Title: Cricetulus griseus LOC100753142 – 10 kDa heat shock protein, mitochondrial

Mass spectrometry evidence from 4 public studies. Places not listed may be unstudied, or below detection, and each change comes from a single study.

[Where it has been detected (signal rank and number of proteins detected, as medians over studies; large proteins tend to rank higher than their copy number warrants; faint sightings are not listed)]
* CHO-K1GS cells  #8 of 4700 (1 study)
* CHO-K1 cells  #100 of 4400 (3 studies, 38 to 1400)

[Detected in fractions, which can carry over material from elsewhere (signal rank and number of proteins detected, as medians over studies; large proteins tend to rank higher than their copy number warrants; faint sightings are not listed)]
* CHO cells, culture medium  #390 of 1400 (1 study)